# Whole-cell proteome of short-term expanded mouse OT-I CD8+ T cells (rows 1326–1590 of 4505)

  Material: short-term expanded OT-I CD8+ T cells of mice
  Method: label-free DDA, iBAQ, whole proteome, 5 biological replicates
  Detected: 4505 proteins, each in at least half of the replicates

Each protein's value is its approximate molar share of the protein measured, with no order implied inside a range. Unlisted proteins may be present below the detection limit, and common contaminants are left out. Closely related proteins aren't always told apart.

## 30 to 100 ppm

| symbol | protein |
| --- | --- |
| Aatf | Protein AATF |
| Acadm | Medium-chain specific acyl-CoA dehydrogenase, mitochondrial |
| Acin1 | Apoptotic chromatin condensation inducer in the nucleus |
| Acp5 | Tartrate-resistant acid phosphatase type 5 |
| Actn1 | Alpha-actinin-1 |
| Adgre5 | Adhesion G protein-coupled receptor E5 |
| Adrm1 | Proteasomal ubiquitin receptor ADRM1 |
| Alkbh5 | RNA demethylase ALKBH5 |
| Ankrd44 | Serine/threonine-protein phosphatase 6 regulatory ankyrin repeat subunit B |
| Ap2m1 | AP-2 complex subunit mu |
| Ap3s1 | AP-3 complex subunit sigma-1 |
| Apool | MICOS complex subunit Mic27 |
| Arf4 | ADP-ribosylation factor 4 |
| Arf5 | ADP-ribosylation factor 5 |
| Arglu1 | Arginine and glutamate-rich protein 1 |
| Arl6ip6 | ADP-ribosylation factor-like protein 6-interacting protein 6 |
| Arl8b | ADP-ribosylation factor-like protein 8B |
| Atad3a | ATPase family AAA domain-containing protein 3A |
| Atp2a3 | Sarcoplasmic/endoplasmic reticulum calcium ATPase 3 |
| Bag6 | Large proline-rich protein BAG6 |
| Bcat2 | Branched-chain-amino-acid aminotransferase, mitochondrial |
| Bin1 | Myc box-dependent-interacting protein 1 |
| Bop1 | Ribosome biogenesis protein BOP1 |
| Bud31 | Protein BUD31 homolog |
| Bzw2 | eIF5-mimic protein 1 |
| Camk2d | Calcium/calmodulin-dependent protein kinase type II subunit delta |
| Camk4 | Calcium/calmodulin-dependent protein kinase type IV |
| Cast | Calpastatin |
| Ccdc25 | Coiled-coil domain-containing protein 25 |
| Ccdc47 | PAT complex subunit CCDC47 |
| Cd28 | T-cell-specific surface glycoprotein CD28 |
| Cd44 | CD44 antigen |
| Cd8a | T-cell surface glycoprotein CD8 alpha chain |
| Cdk6 | Cyclin-dependent kinase 6 |
| Celf1 | CUGBP Elav-like family member 1 |
| Cggbp1 | CGG triplet repeat-binding protein 1 |
| Chmp2a | Charged multivesicular body protein 2a |
| Chmp5 | Charged multivesicular body protein 5 |
| Ciao2b | Cytosolic iron-sulfur assembly component 2B |
| Cisd2 | CDGSH iron-sulfur domain-containing protein 2 |
| Clic4 | Chloride intracellular channel protein 4 |
| Copb2 | Coatomer subunit beta' |
| Cops5 | COP9 signalosome complex subunit 5 |
| Coq6 | Ubiquinone biosynthesis monooxygenase COQ6, mitochondrial |
| Cpox | Oxygen-dependent coproporphyrinogen-III oxidase, mitochondrial |
| Crlf3 | Cytokine receptor-like factor 3 |
| Csde1 | Cold shock domain-containing protein E1 |
| Cstf2 | Cleavage stimulation factor subunit 2 |
| Ctps1 | CTP synthase 1 |
| Cyfip2 | Cytoplasmic FMR1-interacting protein 2 |
| Dad1 | Dolichyl-diphosphooligosaccharide--protein glycosyltransferase subunit DAD1 |
| Ddx23 | Probable ATP-dependent RNA helicase DDX23 |
| Ddx42 | ATP-dependent RNA helicase DDX42 |
| Dnajb6 | DnaJ homolog subfamily B member 6 |
| Dnpep | Aspartyl aminopeptidase |
| Dock8 | Dedicator of cytokinesis protein 8 |
| Dync1h1 | Cytoplasmic dynein 1 heavy chain 1 |
| Dync1li1 | Cytoplasmic dynein 1 light intermediate chain 1 |
| Eif2b1 | Translation initiation factor eIF2B subunit alpha |
| Eif2b2 | Translation initiation factor eIF2B subunit beta |
| Eif3m | Eukaryotic translation initiation factor 3 subunit M |
| Eif5b | Eukaryotic translation initiation factor 5B |
| Elp4 | Elongator complex protein 4 |
| Emg1 | Ribosomal RNA small subunit methyltransferase NEP1 |
| Exosc5 | Exosome complex component RRP46 |
| Exosc8 | Exosome complex component RRP43 |
| Exosc9 | Exosome complex component RRP45 |
| Fnbp1 | Formin-binding protein 1 |
| Foxp1 | Forkhead box protein P1 |
| Fxr1 | RNA-binding protein FXR1 |
| Gatad2a | Transcriptional repressor p66 alpha |
| Gatd3 | Glutamine amidotransferase-like class 1 domain-containing protein 3, mitochondrial |
| Gbp6 | Guanylate-binding protein 6 |
| Get3 | ATPase GET3 |
| Gfus | GDP-L-fucose synthase |
| Glyr1 | Cytokine-like nuclear factor N-PAC |
| Gnai3 | Guanine nucleotide-binding protein G(i) subunit alpha-3 |
| Gnl3 | Guanine nucleotide-binding protein-like 3 |
| Gpsm3 | G-protein-signaling modulator 3 |
| Gpx4 | Phospholipid hydroperoxide glutathione peroxidase GPX4 |
| Gsn | Gelsolin |
| Gtf2b | Transcription initiation factor IIB |
| Hddc2 | 5'-deoxynucleotidase HDDC2 |
| Hdlbp | Vigilin |
| Hk2 | Hexokinase-2 |
| Hm13 | Signal peptide peptidase |
| Hmgcl | Hydroxymethylglutaryl-CoA lyase, mitochondrial |
| Hmgn5 | High mobility group nucleosome-binding domain-containing protein 5 |
| Hnrnph2 | Heterogeneous nuclear ribonucleoprotein H2 |
| Hnrnph3 | Heterogeneous nuclear ribonucleoprotein H3 |
| Hpcal1 | Hippocalcin-like protein 1 |
| Hpf1 | Histone PARylation factor 1 |
| Hsd17b4 | Peroxisomal multifunctional enzyme type 2 |
| Ide | Insulin-degrading enzyme |
| Ifitm3 | Interferon-induced transmembrane protein 3 |
| Igbp1 | Immunoglobulin-binding protein 1 |
| Iigp1 | Interferon-inducible GTPase 1 |
| Isyna1 | Inositol-3-phosphate synthase 1 |
| Kbtbd11 | Kelch repeat and BTB domain-containing protein 11 |
| Kif4 | Chromosome-associated kinesin KIF4 |
| Kif5b | Kinesin-1 heavy chain |
| Kpna3 | Importin subunit alpha-4 |
| Krr1 | KRR1 small subunit processome component homolog |
| Larp1 | La-related protein 1 |
| Lat | Linker for activation of T-cells family member 1 |
| Lemd3 | Inner nuclear membrane protein Man1 |
| Letm1 | Mitochondrial proton/calcium exchanger protein |
| Lgals3bp | Galectin-3-binding protein |
| Lpxn | Leupaxin |
| Lrch4 | Leucine-rich repeat and calponin homology domain-containing protein 4 |
| Lrrfip1 | Leucine-rich repeat flightless-interacting protein 1 |
| Lsm14a | Protein LSM14 homolog A |
| Luc7l3 | Luc7-like protein 3 |
| Mafk | Transcription factor MafK |
| Magt1 | Dolichyl-diphosphooligosaccharide--protein glycosyltransferase subunit MAGT1 |
| Mapk3 | Mitogen-activated protein kinase 3 |
| Max | Protein max |
| Mbd3 | Methyl-CpG-binding domain protein 3 |
| Mela | CCHC-type domain-containing protein |
| Mesd | LRP chaperone MESD |
| Mfap1 | Microfibrillar-associated protein 1 |
| Mical1 | [F-actin]-monooxygenase MICAL1 |
| Mndal | Myeloid cell nuclear differentiation antigen-like protein |
| Mocs3 | Adenylyltransferase and sulfurtransferase MOCS3 |
| Mrfap1 | MORF4 family-associated protein 1 |
| Mrm1 | rRNA methyltransferase 1, mitochondrial |
| Mrpl11 | Large ribosomal subunit protein uL11m |
| Mrpl16 | Large ribosomal subunit protein uL16m |
| Mrpl23 | Large ribosomal subunit protein uL23m |
| Mrpl24 | Large ribosomal subunit protein uL24m |
| Mrpl40 | Large ribosomal subunit protein mL40 |
| Mrpl48 | Large ribosomal subunit protein mL48 |
| Mrpl50 | Large ribosomal subunit protein mL50 |
| Mrps14 | Small ribosomal subunit protein uS14m |
| Mrps16 | Small ribosomal subunit protein bS16m |
| Mrps6 | Small ribosomal subunit protein bS6m |
| Msh6 | DNA mismatch repair protein Msh6 |
| Mydgf | Myeloid-derived growth factor |
| Napa | Alpha-soluble NSF attachment protein |
| Nat10 | RNA cytidine acetyltransferase |
| Ncapg | Non-SMC condensin I complex, subunit G |
| Ndufa10 | NADH dehydrogenase [ubiquinone] 1 alpha subcomplex subunit 10, mitochondrial |
| Ndufa6 | NADH dehydrogenase [ubiquinone] 1 alpha subcomplex subunit 6 |
| Ndufa9 | NADH dehydrogenase [ubiquinone] 1 alpha subcomplex subunit 9, mitochondrial |
| Ndufb11 | NADH dehydrogenase [ubiquinone] 1 beta subcomplex subunit 11, mitochondrial |
| Ndufb6 | NADH dehydrogenase [ubiquinone] 1 beta subcomplex subunit 6 |
| Ndufs2 | NADH dehydrogenase [ubiquinone] iron-sulfur protein 2, mitochondrial |
| Ndufv3 | NADH:ubiquinone oxidoreductase core subunit V3 |
| Nfu1 | NFU1 iron-sulfur cluster scaffold homolog, mitochondrial |
| Nipsnap1 | Protein NipSnap homolog 1 |
| Nmral1 | NmrA-like family domain-containing protein 1 |
| Nosip | Nitric oxide synthase-interacting protein |
| Npepps | Puromycin-sensitive aminopeptidase |
| Nsf | Vesicle-fusing ATPase |
| Nup153 | Nuclear pore complex protein Nup153 |
| Nup37 | Nucleoporin Nup37 |
| Nup43 | Nucleoporin Nup43 |
| Nup54 | Nuclear pore complex protein Nup54 |
| Nup98 | Nuclear pore complex protein Nup98-Nup96 |
| Nxt1 | NTF2-related export protein 1 |
| Oxsr1 | Serine/threonine-protein kinase OSR1 |
| Pam16 | Mitochondrial import inner membrane translocase subunit TIM16 |
| Pbdc1 | Protein PBDC1 |
| Pdk3 | [Pyruvate dehydrogenase (acetyl-transferring)] kinase isozyme 3, mitochondrial |
| Pdlim2 | PDZ and LIM domain protein 2 |
| Pds5a | Sister chromatid cohesion protein PDS5 homolog A |
| Pes1 | Pescadillo homolog |
| Pgrmc2 | Membrane-associated progesterone receptor component 2 |
| Pitpnb | Phosphatidylinositol transfer protein beta isoform |
| Pld3 | 5'-3' exonuclease PLD3 |
| Plgrkt | Plasminogen receptor (KT) |
| Plpbp | Pyridoxal phosphate homeostasis protein |
| Pmpcb | Mitochondrial-processing peptidase subunit beta |
| Pnkp | Bifunctional polynucleotide phosphatase/kinase |
| Pno1 | RNA-binding protein PNO1 |
| Pold1 | DNA polymerase delta catalytic subunit |
| Polr2b | DNA-directed RNA polymerase II subunit RPB2 |
| Polr2c | DNA-directed RNA polymerase II subunit RPB3 |
| Ppat | Amidophosphoribosyltransferase |
| Ppp1cb | Serine/threonine-protein phosphatase PP1-beta catalytic subunit |
| Ppp1cc | Serine/threonine-protein phosphatase PP1-gamma catalytic subunit |
| Ppp1r14b | Protein phosphatase 1 regulatory subunit 14B |
| Ppp1r8 | Nuclear inhibitor of protein phosphatase 1 |
| Ppp2r2a | Serine/threonine-protein phosphatase 2A 55 kDa regulatory subunit B alpha isoform |
| Ppp2r5d | Serine/threonine-protein phosphatase 2A 56 kDa regulatory subunit |
| Ppp6c | Serine/threonine-protein phosphatase 6 catalytic subunit |
| Prdx4 | Peroxiredoxin-4 |
| Prim1 | DNA primase small subunit |
| Prim2 | DNA primase large subunit |
| Prpf3 | U4/U6 small nuclear ribonucleoprotein Prp3 |
| Prpf4 | U4/U6 small nuclear ribonucleoprotein Prp4 |
| Prpf6 | Pre-mRNA-processing factor 6 |
| Prpsap2 | Phosphoribosyl pyrophosphate synthase-associated protein 2 |
| Psmb6 | Proteasome subunit beta type-6 |
| Psmg1 | Proteasome assembly chaperone 1 |
| Ptrh2 | Peptidyl-tRNA hydrolase 2, mitochondrial |
| Rab6a/Rab6b | Ras-related protein Rab-6A |
| Rad21 | Double-strand-break repair protein rad21 homolog |
| Ramac | RNA guanine-N7 methyltransferase activating subunit |
| Rassf2 | Ras association domain-containing protein 2 |
| Rbm10 | RNA-binding protein 10 |
| Rdh11 | Retinol dehydrogenase 11 |
| Rexo2 | Oligoribonuclease, mitochondrial |
| Rnaseh2a | Ribonuclease H2 subunit A |
| Rpl7l1 | Large ribosomal subunit protein uL30-like 1 |
| Rrm2 | Ribonucleoside-diphosphate reductase subunit M2 |
| Rwdd4 | RWD domain-containing protein 4 |
| Sacm1l | Phosphatidylinositol-3-phosphatase SAC1 |
| Sbds | Ribosome maturation protein SBDS |
| Sec13 | Protein SEC13 homolog |
| Sec23b | Protein transport protein Sec23B |
| Sephs1 | Selenide, water dikinase 1 |
| Skap1 | Src kinase-associated phosphoprotein 1 |
| Skic8 | Superkiller complex protein 8 |
| Slc2a1 | Solute carrier family 2, facilitated glucose transporter member 1 |
| Slc2a3 | Solute carrier family 2, facilitated glucose transporter member 3 |
| Slx9 | Ribosome biogenesis protein SLX9 homolog |
| Smarcc1 | SWI/SNF complex subunit SMARCC1 |
| Smarcd2 | SWI/SNF-related matrix-associated actin-dependent regulator of chromatin subfamily D member 2 |
| Smndc1 | Survival of motor neuron-related-splicing factor 30 |
| Snap29 | Synaptosomal-associated protein 29 |
| Snf8 | Vacuolar-sorting protein SNF8 |
| Snx5 | Sorting nexin-5 |
| Srp54 | Signal recognition particle subunit SRP54 |
| Srrm1 | Serine/arginine repetitive matrix protein 1 |
| Ssna1 | Microtubule nucleation factor SSNA1 |
| Stk17b | Serine/threonine-protein kinase 17B |
| Stk38 | Serine/threonine-protein kinase 38 |
| Stx8 | Syntaxin-8 |
| Suclg2 | Succinate--CoA ligase [GDP-forming] subunit beta, mitochondrial |
| Szrd1 | SUZ RNA-binding domain-containing |
| Tbc1d10c | Carabin |
| Tbcb | Tubulin-folding cofactor B |
| Timm10 | Mitochondrial import inner membrane translocase subunit Tim10 |
| Timm44 | Mitochondrial import inner membrane translocase subunit TIM44 |
| Tnpo1 | Transportin-1 |
| Tomm22 | Mitochondrial import receptor subunit TOM22 homolog |
| Tor1aip1 | Torsin-1A-interacting protein 1 |
| Tpd52l2 | Tumor protein D54 |
| Tra2a | Transformer-2 protein homolog alpha |
| Trac | T-cell receptor alpha chain constant |
| Trnt1 | CCA tRNA nucleotidyltransferase 1, mitochondrial |
| Trp53i11 | Tumor protein p53-inducible protein 11 |
| Tsnax | Translin-associated protein X |
| Ttc9c | Tetratricopeptide repeat protein 9C |
| Txndc5 | Thioredoxin domain-containing protein 5 |
| Tyms | Thymidylate synthase |
| Ube2h | Ubiquitin-conjugating enzyme E2 H |
| Uggt1 | UDP-glucose:glycoprotein glucosyltransferase 1 |
| Unc119b | Protein unc-119 homolog B |
| Usp39 | Ubiquitin carboxyl-terminal hydrolase 39 |
| Utp14a | U3 small nucleolar RNA-associated protein 14 homolog A |
| Utp18 | U3 small nucleolar RNA-associated protein 18 homolog |
| Vapb | Vesicle-associated membrane protein-associated protein B |
| Vbp1 | Prefoldin subunit 3 |
| Vps29 | Vacuolar protein sorting-associated protein 29 |
| Vps4a | Vacuolar protein sorting-associated protein 4A |
| Vta1 | Vacuolar protein sorting-associated protein VTA1 homolog |
| Vti1b | Vesicle transport through interaction with t-SNAREs homolog 1B |
| Wasf2 | Actin-binding protein WASF2 |
| Wbp11 | WW domain-binding protein 11 |
| Wdr46 | WD repeat-containing protein 46 |
| Yif1b | Protein YIF1B |
| Zc3hav1 | Zinc finger CCCH-type antiviral protein 1 |
| Znf593 | Zinc finger protein 593 |